Effect of the ALK5 inhibitor A-83-01 on TGF-β-treated human LX2 hepatic stellate cells (1 to 172 of 345)

Human LX2 hepatic stellate cells were treated with TGF-β in serum-free medium, with or without A-83-01. A-83-01 selectively inhibits the TGF-β type I receptor kinase ALK5 and the related activin and nodal receptors ALK4 and ALK7, which blocks SMAD2/3 signalling.

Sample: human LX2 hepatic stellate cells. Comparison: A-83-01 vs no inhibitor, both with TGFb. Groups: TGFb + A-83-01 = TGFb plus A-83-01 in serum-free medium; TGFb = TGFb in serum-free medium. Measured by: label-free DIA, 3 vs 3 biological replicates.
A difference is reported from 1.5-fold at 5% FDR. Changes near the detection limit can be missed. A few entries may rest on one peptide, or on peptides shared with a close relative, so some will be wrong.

Of 7440 proteins tested, 161 were higher and 184 lower in “TGFb + A-83-01” than in “TGFb”.

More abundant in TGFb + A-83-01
symbol	protein id	protein name	fold	same direction in
DCDC2	Q9UHG0	Doublecortin domain-containing protein 2	12×	3/3
CEMIP	Q8WUJ3	Cell migration-inducing and hyaluronan-binding protein	5.7×	3/3
C1S	P09871	Complement C1s subcomponent	5.3×	3/3
PPL	O60437	Periplakin	4.8×	3/3
LIFR	P42702	Leukemia inhibitory factor receptor	4.7×	3/3
SNPH	O15079	Syntaphilin	3.8×	3/3
MMP1	P03956	Interstitial collagenase	3.7×	3/3
TRERF1	Q96PN7	Transcriptional-regulating factor 1	3.3×	3/3
DENND2A	Q9ULE3	DENN domain-containing protein 2A	3.2×	3/3
MAP2K6	P52564	Dual specificity mitogen-activated protein kinase kinase 6	3.2×	3/3
CERK	Q8TCT0	Ceramide kinase	3×	3/3
SFRP1	Q8N474	Secreted frizzled-related protein 1	3×	3/3
NTN4	Q9HB63	Netrin-4	3×	3/3
HMGN5	P82970	High mobility group nucleosome-binding domain-containing protein 5	2.8×	3/3
IGFBP5	P24593	Insulin-like growth factor-binding protein 5	2.6×	3/3
STMN3	Q9NZ72	Stathmin-3	2.5×	3/3
ATP8B1	O43520	Phospholipid-transporting ATPase IC	2.5×	3/3
PCDH7	O60245	Protocadherin-7	2.5×	3/3
IFNGR1	P15260	Interferon gamma receptor 1	2.5×	3/3
CLU	P10909	Clusterin	2.5×	3/3
HEXIM2	Q96MH2	Protein HEXIM2	2.4×	3/3
FABP3	P05413	Fatty acid-binding protein, heart	2.4×	3/3
COL3A1	P02461	Collagen alpha-1(III) chain	2.4×	3/3
STK32B	Q9NY57	Serine/threonine-protein kinase 32B	2.4×	3/3
NDUFB5	O43674	NADH dehydrogenase [ubiquinone] 1 beta subcomplex subunit 5, mitochondrial	2.4×	3/3
MPPE1	Q53F39	Metallophosphoesterase 1	2.3×	3/3
C1RL	Q9NZP8	Complement C1r subcomponent-like protein	2.3×	3/3
INSR	P06213	Insulin receptor	2.3×	3/3
ING4	Q9UNL4	Inhibitor of growth protein 4	2.3×	2/2
HOXB4	P17483	Homeobox protein Hox-B4	2.2×	3/3
GJA1	P17302	Gap junction alpha-1 protein	2.2×	3/3
ARID5B	Q14865	AT-rich interactive domain-containing protein 5B	2.2×	3/3
HACD1	B0YJ81	Very-long-chain (3R)-3-hydroxyacyl-CoA dehydratase 1	2.2×	3/3
TMEM200A	Q86VY9	Transmembrane protein 200A	2.1×	3/3
SNTB1	Q13884	Beta-1-syntrophin	2.1×	3/3
FKBP14	Q9NWM8	Peptidyl-prolyl cis-trans isomerase FKBP14	2.1×	3/3
SEMA4B	Q9NPR2	Semaphorin-4B	2.1×	3/3
NMNAT1	Q9HAN9	Nicotinamide/nicotinic acid mononucleotide adenylyltransferase 1	2×	3/3
CCDC167	Q9P0B6	Coiled-coil domain-containing protein 167	2×	2/2
SYNPO2	Q9UMS6	Synaptopodin-2	2×	3/3
PCDHGA7	Q9Y5G6	Protocadherin gamma-A7	2×	3/3
WLS	Q5T9L3	Protein wntless homolog	1.9×	3/3
BCHE	P06276	Cholinesterase	1.9×	3/3
CPNE2	Q96FN4	Copine-2	1.9×	3/3
HMG20B	Q9P0W2	SWI/SNF-related matrix-associated actin-dependent regulator of chromatin subfamily E member 1-related	1.9×	3/3
PDCD4	Q53EL6	Programmed cell death protein 4	1.9×	3/3
B4GAT1	O43505	Beta-1,4-glucuronyltransferase 1	1.9×	3/3
CDCP1	Q9H5V8	CUB domain-containing protein 1	1.9×	3/3
ROR1	Q01973	Inactive tyrosine-protein kinase transmembrane receptor ROR1	1.9×	3/3
SMAD1	Q15797	Mothers against decapentaplegic homolog 1	1.9×	3/3
PHYHD1	Q5SRE7	Phytanoyl-CoA dioxygenase domain-containing protein 1	1.9×	2/2
PHTF2	Q8N3S3	Protein PHTF2	1.9×	3/3
TCF19	Q9Y242	Transcription factor 19	1.9×	3/3
IL6ST	P40189	Interleukin-6 receptor subunit beta	1.8×	3/3
OCLN	Q16625	Occludin	1.8×	3/3
DCBLD2	Q96PD2	Discoidin, CUB and LCCL domain-containing protein 2	1.8×	3/3
SOCS5	O75159	Suppressor of cytokine signaling 5	1.8×	3/3
PRRT3	Q5FWE3	Proline-rich transmembrane protein 3	1.8×	3/3
CLDN11	O75508	Claudin-11	1.8×	3/3
CHPF	Q8IZ52	Chondroitin sulfate synthase 2	1.8×	3/3
EHD3	Q9NZN3	EH domain-containing protein 3	1.8×	3/3
CLEC11A	Q9Y240	C-type lectin domain family 11 member A	1.8×	3/3
OSMR	Q99650	Oncostatin-M-specific receptor subunit beta	1.8×	3/3
P3H4	Q92791	Endoplasmic reticulum protein SC65	1.8×	3/3
IL10RB	Q08334	Interleukin-10 receptor subunit beta	1.8×	3/3
TFPI	P10646	Tissue factor pathway inhibitor	1.8×	3/3
TCTN3	Q6NUS6	Tectonic-3	1.8×	3/3
POU2F2	P09086	POU domain, class 2, transcription factor 2	1.8×	3/3
CENPU	Q71F23	Centromere protein U	1.8×	3/3
CDK10	Q15131	Cyclin-dependent kinase 10	1.8×	3/3
COL12A1	Q99715	Collagen alpha-1(XII) chain	1.8×	3/3
NRP1	O14786	Neuropilin-1	1.8×	3/3
TGFBR2	P37173	TGF-beta receptor type-2	1.7×	3/3
CBLB	Q13191	E3 ubiquitin-protein ligase CBL-B	1.7×	3/3
DAB2	P98082	Disabled homolog 2	1.7×	3/3
ABCB6	Q9NP58	ATP-binding cassette sub-family B member 6	1.7×	3/3
SYT11	Q9BT88	Synaptotagmin-11	1.7×	3/3
SRSF3	P84103	Serine/arginine-rich splicing factor 3	1.7×	3/3
FAM117A	Q9C073	Protein FAM117A	1.7×	3/3
OSTM1	Q86WC4	Osteopetrosis-associated transmembrane protein 1	1.7×	3/3
ZNF703	Q9H7S9	Zinc finger protein 703	1.7×	3/3
FAR1	Q8WVX9	Fatty acyl-CoA reductase 1	1.7×	3/3
NDFIP2	Q9NV92	NEDD4 family-interacting protein 2	1.7×	3/3
PEG10	Q86TG7	Retrotransposon-derived protein PEG10	1.7×	3/3

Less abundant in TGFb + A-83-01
gene name	protein id	name	fold	same direction in
BHLHE40	O14503	Class E basic helix-loop-helix protein 40	6.1×	3/3
NUAK1	O60285	NUAK family SNF1-like kinase 1	3.6×	3/3
PRCC	Q92733	Proline-rich protein PRCC	3.4×	3/3
JUNB	P17275	Transcription factor JunB	3.4×	3/3
ADAM19	Q9H013	Disintegrin and metalloproteinase domain-containing protein 19	3.4×	3/3
IRAK2	O43187	Interleukin-1 receptor-associated kinase-like 2	3.2×	2/2
NEDD9	Q14511	Enhancer of filamentation 1	3.2×	3/3
TNFRSF12A	Q9NP84	Tumor necrosis factor receptor superfamily member 12A	3.1×	3/3
CCN2	P29279	CCN family member 2	3.1×	3/3
MGP	P08493	Matrix Gla protein	3.1×	3/3
CXXC5	Q7LFL8	CXXC-type zinc finger protein 5	3×	3/3
SERPINE1	P05121	Plasminogen activator inhibitor 1	2.9×	3/3
STK17B	O94768	Serine/threonine-protein kinase 17B	2.8×	3/3
MLLT6	P55198	Protein AF-17	2.8×	2/2
CPNE3	O75131	Copine-3	2.8×	3/3
GSPT2	Q8IYD1	Eukaryotic peptide chain release factor GTP-binding subunit ERF3B	2.7×	3/3
THBS1	P07996	Thrombospondin-1	2.7×	3/3
ZSWIM6	Q9HCJ5	Zinc finger SWIM domain-containing protein 6	2.6×	3/3
NKIRAS2	Q9NYR9	NF-kappa-B inhibitor-interacting Ras-like protein 2	2.6×	2/2
NRP2	O60462	Neuropilin-2	2.6×	3/3
TGFBI	Q15582	Transforming growth factor-beta-induced protein ig-h3	2.5×	3/3
CEPT1	Q9Y6K0	Choline/ethanolaminephosphotransferase 1	2.5×	3/3
DLC1	Q96QB1	Rho GTPase-activating protein 7	2.5×	3/3
MMP2	P08253	72 kDa type IV collagenase	2.5×	3/3
AMIGO2	Q86SJ2	Amphoterin-induced protein 2	2.4×	3/3
ABCA1	O95477	Phospholipid-transporting ATPase ABCA1	2.4×	3/3
TGFB2	P61812	Transforming growth factor beta-2 proprotein	2.3×	3/3
FCGRT	P55899	IgG receptor FcRn large subunit p51	2.3×	2/2
IFRD1	O00458	Interferon-related developmental regulator 1	2.3×	3/3
AP4M1	O00189	AP-4 complex subunit mu-1	2.3×	3/3
TBX3	O15119	T-box transcription factor TBX3	2.3×	3/3
TFPI2	P48307	Tissue factor pathway inhibitor 2	2.3×	3/3
NFATC3	Q12968	Nuclear factor of activated T-cells, cytoplasmic 3	2.3×	2/2
PLAU	P00749	Urokinase-type plasminogen activator	2.3×	3/3
WNT5B	Q9H1J7	Protein Wnt-5b	2.2×	3/3
NOCT	Q9UK39	Nocturnin	2.2×	3/3
NUPR1	O60356	Nuclear protein 1	2.2×	3/3
PDE5A	O76074	cGMP-specific 3',5'-cyclic phosphodiesterase	2.2×	3/3
TIMM8B	Q9Y5J9	Mitochondrial import inner membrane translocase subunit Tim8 B	2.2×	3/3
ATG101	Q9BSB4	Autophagy-related protein 101	2.1×	3/3
SIM2	Q14190	Single-minded homolog 2	2.1×	3/3
CRISPLD2	Q9H0B8	Cysteine-rich secretory protein LCCL domain-containing 2	2.1×	3/3
ENG	P17813	Endoglin	2.1×	3/3
ADGRG1	Q9Y653	Adhesion G-protein coupled receptor G1	2×	3/3
RRAD	P55042	GTP-binding protein RAD	2×	3/3
PMF1	Q6P1K2	Polyamine-modulated factor 1	2×	3/3
LGMN	Q99538	Legumain	2×	3/3
CLCN3	P51790	H(+)/Cl(-) exchange transporter 3	2×	2/2
EEF1AKMT1	Q8WVE0	EEF1A lysine methyltransferase 1	2×	2/2
ABHD11	Q8NFV4	sn-1-specific diacylglycerol lipase ABHD11	1.9×	3/3
PRR16	Q569H4	Protein Largen	1.9×	2/2
CHCHD2	Q9Y6H1	Coiled-coil-helix-coiled-coil-helix domain-containing protein 2	1.9×	3/3
COL4A1	P02462	Collagen alpha-1(IV) chain	1.9×	3/3
BRAF	P15056	Serine/threonine-protein kinase B-raf	1.9×	3/3
FRMD6	Q96NE9	FERM domain-containing protein 6	1.9×	3/3
SPDL1	Q96EA4	Protein Spindly	1.9×	3/3
ZFP36L1	Q07352	mRNA decay activator protein ZFP36L1	1.9×	3/3
TRAF3	Q13114	TNF receptor-associated factor 3	1.9×	3/3
TLCD3A	Q8TBR7	TLC domain-containing protein 3A	1.9×	3/3
AEBP1	Q8IUX7	Adipocyte enhancer-binding protein 1	1.9×	3/3
NKX3-1	Q99801	Homeobox protein Nkx-3.1	1.9×	3/3
BOLA3	Q53S33	BolA-like protein 3	1.9×	3/3
OVCA2	Q8WZ82	Esterase OVCA2	1.9×	3/3
TGFB1	P01137	Transforming growth factor beta-1 proprotein	1.8×	3/3
USP46	P62068	Ubiquitin carboxyl-terminal hydrolase 46	1.8×	3/3
UBL5	Q9BZL1	Ubiquitin-like protein 5	1.8×	3/3
VOPP1	Q96AW1	WW domain binding protein VOPP1	1.8×	3/3
PHLDA3	Q9Y5J5	Pleckstrin homology-like domain family A member 3	1.8×	3/3
MRI1	Q9BV20	Methylthioribose-1-phosphate isomerase	1.8×	3/3
PHF5A	Q7RTV0	PHD finger-like domain-containing protein 5A	1.8×	3/3
RUNX1	Q01196	Runt-related transcription factor 1	1.8×	3/3
FBXO21	O94952	F-box only protein 21	1.8×	3/3
ANXA6	P08133	Annexin A6	1.8×	3/3
MLPH	Q9BV36	Melanophilin	1.8×	3/3
COL5A1	P20908	Collagen alpha-1(V) chain	1.8×	3/3
TIMP3	P35625	Metalloproteinase inhibitor 3	1.8×	3/3
LEPROTL1	O95214	Leptin receptor overlapping transcript-like 1	1.8×	3/3
HPRT1	P00492	Hypoxanthine-guanine phosphoribosyltransferase	1.8×	3/3
PRKCZ	Q05513	Protein kinase C zeta type	1.8×	3/3
BMPR2	Q13873	Bone morphogenetic protein receptor type-2	1.8×	3/3
NDUFAF8	A1L188	NADH dehydrogenase [ubiquinone] 1 alpha subcomplex assembly factor 8	1.8×	3/3
PRKAB2	O43741	5'-AMP-activated protein kinase subunit beta-2	1.8×	3/3
MYO10	Q9HD67	Unconventional myosin-X	1.8×	3/3
UCK2	Q9BZX2	Uridine-cytidine kinase 2	1.8×	3/3

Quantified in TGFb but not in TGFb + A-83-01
gene	protein id	protein name	replicates detected
LRRC7	Q96NW7	Leucine-rich repeat-containing protein 7	3/3
PFKFB4	Q16877	6-phosphofructo-2-kinase/fructose-2,6-bisphosphatase 4	3/3
CHST2	Q9Y4C5	Carbohydrate sulfotransferase 2	3/3
DACT1	Q9NYF0	Dapper homolog 1	3/3

Direct TGF-β targets fall with the inhibitor, including BHLHE40, JUNB, SERPINE1, CCN2, TGFBI, NUAK1 and TGFB2. Proteins that TGF-β normally represses rise, such as LIFR, SFRP1, IGFBP5, MMP1 and DCDC2.